**Polar metabolites detected in longissimus dorsi muscle of grain-finished Black Angus cattle (positive-mode early-eluting panel)**

Beef muscle was sampled from Black Angus cattle finished on a total mixed ration at a commercial Midwest feedlot and slaughtered at 18 to 22 months of age. Ground meat was extracted with methanol and profiled by untargeted reverse-phase liquid chromatography–mass spectrometry in positive ion mode, with this panel covering the more water-soluble compounds. The study was designed to compare these grain-finished animals with pasture-finished cattle.

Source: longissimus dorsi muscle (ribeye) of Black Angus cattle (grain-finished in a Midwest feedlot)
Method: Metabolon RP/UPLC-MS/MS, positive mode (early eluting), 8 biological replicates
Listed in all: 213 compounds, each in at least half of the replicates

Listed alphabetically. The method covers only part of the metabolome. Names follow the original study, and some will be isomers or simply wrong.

1-Methyl-4-imidazoleacetic acid
1-Methyl-5-imidazoleacetic acid
1-Methyl-5-imidazolelactic acid
1-Methyladenosine
1-Methylhistamine
1-Methylhistidine
2'-O-Methylcytidine
2-Aminoadipic acid — seen in 5 of 8
2-Aminoheptanoic acid — seen in 4 of 8
2-Oxoarginine (tentative)
3-Amino-2-piperidone
3-Aminoisobutyric acid — seen in 5 of 8
3-Hydroxyhexanoylcarnitine
3-Hydroxyisovalerylcarnitine
3-Ureidopropionic acid
4-Guanidinobutanoic acid
4-Hydroxyglutamic acid — seen in 5 of 8
5'-Methylthioadenosine
5-Aminovaleric acid
5-Aminovaleric acid betaine
5-Hydroxylysine
5-Methylcytidine — seen in 7 of 8
7-Methylguanine
Acetylcholine
Adenine
Adenosine — seen in 5 of 8
ADMA or SDMA
AICAR
Alanine
Alanylleucine
Alanyllysine
Alanylproline
alpha-Glutamylglutamic acid
AMP
Anserine
Arginine
Argininic acid (tentative)
Ascorbic acid — seen in 4 of 8
Asp-Asp
Asparagine
Aspartic acid
Benzoylcarnitine (tentative)
beta-Alanine
Betaine
C-Glycosyltryptophan
CAR 2:0
CAR 3:0
CAR 3:0;DC
CAR 4:0
CAR 4:0;DC
CAR 4:0;OH
CAR 4:1
CAR 5:0
CAR 5:0;DC
CAR 6:0
CAR 6:0;DC
CAR 6:0;OH
CAR 8:0;OH
Carnitine
Carnosine
CDP-choline
Choline
Citrulline
CMP
Creatine
Creatinine
Cystathionine
Cysteine
Cysteine-glutathione disulfide
Cysteinesulfinic acid — seen in 5 of 8
Cysteinylglycine
Cysteinylglycine disulfide (tentative) — seen in 4 of 8
Cytidine
Deoxycarnitine
Dihydroxyacetone phosphate
Dimethyl sulfone
Dimethylglycine
Dopamine
Ergothioneine
Fagomine
Formiminoglutamic acid
Fructosyllysine
GABA
Galactosylhydroxylysine
gamma-Carboxyglutamic acid
gamma-Glutamyl-epsilon-lysine
gamma-Glutamylcysteine
gamma-Glutamylglutamic acid
gamma-Glutamylglutamine
gamma-Glutamylglycine
gamma-Glutamylhistidine
gamma-Glutamyllysine — seen in 4 of 8
gamma-Glutamylmethionine
gamma-Glutamylserine
gamma-Glutamylthreonine
Glutamic acid
Glutamic acid 5-methyl ester
Glutamine
Glutaminylleucine
Glutathione
Glutathione disulfide
Glycerophosphocholine
Glycerophosphoserine (tentative)
Glycine
Glycylisoleucine
Glycylleucine
Glycylproline
Glycylvaline
GMP
Guanidoacetic acid
Guanine
Hercynine (tentative)
Histamine
Histidine methyl ester
Homoarginine
Homocitrulline
Homocysteine
Homostachydrine (tentative)
Hydroxyasparagine (tentative)
Hydroxytrimethyllysine (tentative)
Imidazolelactic acid
Imidazolepropionic acid
Indole-3-carboxaldehyde
Isocitric acid
Isoleucine
Kynurenine
Leucine
Leucylalanine
Leucylglutamine (tentative)
Leucylglycine
Lysine
Lysylalanine
Methionine
Methionine sulfone
Methionine sulfoxide
Methylguanidine
Methylphosphate
N,N,N-Trimethyl-alanylproline betaine
N,N-Dimethyl-Pro-Pro
N-Acetylarginine
N-Acetylasparagine — seen in 4 of 8
N-Acetylaspartic acid
N-Acetylaspartylglutamic acid
N-Acetylcarnosine
N-Acetylglucosamine or N-Acetylgalactosamine
N-Acetylglucosaminylasparagine
N-Acetylglutamine
N-Acetylglycine
N-Acetylmethionine sulfoxide
N-Acetylputrescine
N-Acetylserine
N-Glycolylneuraminic acid
N-Methyl-GABA — seen in 5 of 8
N-Methylalanine
N-Methylpipecolic acid — seen in 6 of 8
N-Methylproline
N1-Acetylspermidine or N8-Acetylspermidine
N6,N6,N6-Trimethyllysine
N6-Carboxymethyllysine
N6-Methyllysine
Nicotinamide
Nicotinamide N-oxide
Nicotinamide riboside — seen in 4 of 8
NMN
O-Methyltyrosine
Ophthalmic acid
Ornithine
Oxindolylalanine
Phe-Gly
Phenethylamine
Phenylacetylcarnitine
Phenylalanine
Phosphocholine
Piperidine
Pro-Hyp-Pro
Proline
Prolylalanine
Prolylglycine
Prolylproline
Putrescine
Pyridoxal
Pyridoxamine
Pyridoxamine 5'-phosphate
Pyridoxine
S-Adenosylmethionine
S-Methylcysteine
S-Methylcysteine sulfoxide
S-Methylmethionine
Saccharopine
Serine
Spermidine
Spermine
Stachydrine
Succinylcarnitine
Taurine
Thiamine
Thioproline
Threonine
Tiglylcarnitine
trans-4-Hydroxyproline
Trigonelline
Trimethylamine N-oxide
Tryptophan
Tyramine
Tyrosine
Uracil
Urea
Uric acid
Valine
Valylglutamine
Valylglycine
Valylleucine
Xanthine

The list is what one would expect of skeletal muscle: the histidine dipeptides carnosine, anserine and N-acetylcarnosine, creatine and creatinine, and a series of short-chain acylcarnitines are all present. Plant-derived betaines such as stachydrine and trigonelline also appear, which likely come from the diet. Because this is post-mortem meat, nucleotide breakdown products and other metabolites reflect handling after slaughter as well as the living tissue.